## Dld, Dihydrolipoyl dehydrogenase, mitochondrial in Rattus norvegicus

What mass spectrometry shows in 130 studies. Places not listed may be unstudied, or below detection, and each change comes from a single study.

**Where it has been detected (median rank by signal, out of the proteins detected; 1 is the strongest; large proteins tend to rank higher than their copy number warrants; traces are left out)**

left ventricle — no. 54 of 5400 (1 study)
right atrium — no. 62 of 5700 (1 study)
left atrium — no. 71 of 5600 (1 study)
atrial cardiomyocytes — no. 64 of 4400 (1 study)
right ventricle — no. 60 of 3200 (2 studies, 53 to 67)
kidney tubules — no. 110 of 5900 (1 study)
heart left ventricle — no. 82 of 3000 (6 studies, 64 to 97)
medial prefrontal cortex — no. 110 of 4500 (1 study)
kidney — no. 110 of 4000 (6 studies, 54 to 210)
spinal dorsal horn — no. 79 of 1700 (1 study)
heart — no. 92 of 2100 (14 studies, middle half 53 to 110)
heart ventricle — no. 93 of 2100 (1 study)
Sertoli cells — no. 140 of 4400 (1 study)
hippocampus — no. 140 of 4000 (11 studies, middle half 130 to 200)
frontal cortex — no. 170 of 5800 (2 studies, 160 to 180)
spermatocytes — no. 160 of 4300 (1 study)
bone marrow mesenchymal stromal cells — no. 200 of 7300 (1 study)
tibialis anterior muscle — no. 63 of 640 (1 study)
cardiomyocytes — no. 150 of 3500 (4 studies, 53 to 210)
muscle — no. 100 of 1400 (1 study)
brain — no. 160 of 3200 (9 studies, middle half 120 to 210)
neocortex — no. 160 of 3300 (1 study)
liver — no. 160 of 3000 (14 studies, middle half 120 to 280)
spermatids — no. 190 of 4200 (1 study)
glomerulus — no. 240 of 6200 (1 study)
lateral septum — no. 190 of 3800 (1 study)
medial amygdala — no. 210 of 4500 (1 study)
submandibular gland — no. 220 of 4700 (1 study)
plantaris muscle — no. 110 of 1100 (1 study)
nucleus accumbens — no. 270 of 5900 (2 studies, 120 to 420)
cardiomyocyte-neuron co-culture — no. 180 of 2500 (1 study)
visual cortex — no. 160 of 1900 (1 study)
primary hepatocytes — no. 170 of 2200 (1 study)
cerebral cortex — no. 240 of 3900 (1 study)
skeletal muscle — no. 190 of 2600 (2 studies, 100 to 280)
testis — no. 230 of 3000 (4 studies, 140 to 510)
gastrocnemius muscle — no. 87 of 400 (1 study)
spinal cord — no. 330 of 5500 (4 studies, 170 to 400)
R28 cells — no. 300 of 4200 (1 study)
cultured neuronal cells — no. 360 of 6300 (1 study)
cerebellum molecular layer — no. 340 of 5100 (1 study)
thymus — no. 300 of 3800 (1 study)
cerebellar white matter — no. 370 of 4900 (1 study)
cochlea — no. 240 of 2000 (1 study)
cortical neurons — no. 340 of 3300 (2 studies, 290 to 380)
ovary — no. 300 of 2400 (1 study)
cardiac fibroblasts — no. 330 of 2800 (1 study)
liver microtissues — no. 190 of 880 (1 study)
astrocytes — no. 310 of 2200 (2 studies, 220 to 400)
colon — no. 300 of 1800 (1 study)
neurointermediate lobe of pituitary — no. 600 of 7400 (2 studies, 420 to 790)
lung — no. 510 of 5100 (3 studies, 350 to 990)
ependymal cells — no. 250 of 1100 (1 study)
NR8383 cells — no. 470 of 3700 (2 studies, 430 to 500)
trigeminal ganglion — no. 540 of 4800 (1 study)
spleen — no. 450 of 2600 (1 study)
oligodendrocyte precursor cells — no. 630 of 3400 (1 study)
prostate — no. 670 of 3900 (1 study)
C6 cells — no. 360 of 1100 (2 studies, 240 to 470)
retina — no. 290 of 690 (1 study)
RCS cells — no. 690 of 3400 (1 study)
intestinal fluid — no. 280 of 480 (1 study)
INS-1 832/13 cells — no. 830 of 3200 (1 study)
primitive heart tube — no. 1300 of 7100 (1 study)
INS-1E cells — no. 1300 of 6300 (2 studies, 910 to 1600)
NR8383 macrophages — no. 580 of 1300 (1 study)
INS-1 cells — no. 1200 of 5000 (1 study)
PC12 cells — no. 1100 of 3700 (2 studies, 920 to 1300)
skin — no. 540 of 780 (1 study)
heart primordium — no. 2000 of 7200 (1 study)

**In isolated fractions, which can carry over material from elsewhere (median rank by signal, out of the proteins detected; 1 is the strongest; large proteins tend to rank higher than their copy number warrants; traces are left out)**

frontal cortex, synaptosomes — no. 89 of 6700 (1 study)
hippocampus, synaptoneurosomes — no. 110 of 3800 (1 study)
juxtamedullary renal cortex, depleted of abundant proteins — no. 71 of 1500 (1 study)
prefrontal cortex, non-synaptic mitochondria — no. 58 of 960 (1 study)
outer renal cortex, depleted of abundant proteins — no. 73 of 1500 (1 study)
heart, mitochondria — no. 55 of 790 (1 study)
cardiomyocytes, membranes and myofilaments — no. 78 of 1500 (1 study)
hippocampus, synaptosomes — no. 98 of 2100 (1 study)
right ventricle, mitochondria — no. 110 of 2500 (1 study)
striatum, membranes — no. 110 of 2400 (1 study)
prefrontal cortex, synaptosomes — no. 99 of 1800 (1 study)
prefrontal cortex, synaptosol — no. 84 of 850 (1 study)
prefrontal cortex, cytosol — no. 120 of 1200 (2 studies, 120 to 130)
cultured neurons, membranes — no. 210 of 2300 (1 study)
kidney, mitochondria — no. 150 of 810 (1 study)
neonatal ventricular myocytes, culture medium — no. 130 of 620 (1 study)
liver, microsomes — no. 400 of 5400 (1 study)
PC12 cells, culture medium — no. 230 of 1200 (1 study)
INS-1E cells, membranes — no. 1000 of 9300 (1 study)
L6 myoblasts, membranes — no. 1100 of 6200 (1 study)
INS-1E cells, nucleus — no. 1900 of 9300 (1 study)

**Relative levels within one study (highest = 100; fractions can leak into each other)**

left ventricle 100, right ventricle 95, right atrium 54, left atrium 49
heart 100, skeletal muscle 41, kidney 35, liver 34, down to lung 4
kidney 100, skeletal muscle 64, testis 28, lung 12
kidney 100, liver 86, brain 75, testis 36
fractions of INS-1E cells: membranes 100, whole 61, nucleus 55, cytoplasm 2

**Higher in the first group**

3 days of differentiation vs undifferentiated myoblasts — membrane-enriched fraction of rat L6 myoblast cell line differentiated into myotubes — 1.5-fold (n=3)
7-day myotubes vs undifferentiated myoblasts — membrane-enriched fraction of rat L6 myoblast cell line differentiated into myotubes — 2.4-fold (n=3)

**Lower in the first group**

Tbx18 transduction vs GFP transduction — neonatal rat ventricular myocytes in culture — 1.3-fold (n=5)
VAMP7 knockout vs wild type — secreted proteins in the culture medium of rat PC12 cells — 6.1-fold (n=3)

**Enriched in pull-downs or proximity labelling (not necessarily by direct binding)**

AKAP2 immunoprecipitation vs control IgG — anti-AKAP2 immunoprecipitations from primary rat cardiac fibroblasts — 2.7-fold (n=3)

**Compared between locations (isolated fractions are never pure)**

synaptic vesicle fraction vs synaptosome fraction — Rattus norvegicus brain — 120-fold lower (n=3)
cardiac fibroblasts vs cardiomyocytes — Rattus norvegicus — 2.7-fold lower (n=3)
defect callus with scaffold vs contralateral bone, diabetic rats, 21 days — femoral bone tissue of rats — 1.4-fold higher (n=4)
cytoplasm vs total lysate — Rattus norvegicus INS-1E cells — 36-fold lower (n=3)
kidney vs lung — Rattus norvegicus — 8.8-fold higher (n=8, technical repeats)
tubules vs glomeruli, after ex vivo perifusion — Rattus norvegicus — 3-fold higher (n=3)
left atrium vs left ventricle — heart tissue of rats — 1.9-fold lower (n=3)
lung vs kidney — Rattus norvegicus — 8.5-fold lower (n=4)
skeletal muscle vs liver, both fresh frozen — Rattus norvegicus — 2.5-fold higher (n=4)
right atrium vs right ventricle — heart tissue of rats — 1.7-fold lower (n=3)
skeletal muscle vs heart — Rattus norvegicus — 2-fold lower (n=8, technical repeats)
testis vs liver, both fresh frozen — Rattus norvegicus — 2.1-fold lower (n=4)
testis vs kidney — Rattus norvegicus — 3.4-fold lower (n=4)
testis vs liver — Rattus norvegicus — 2.3-fold lower (n=3)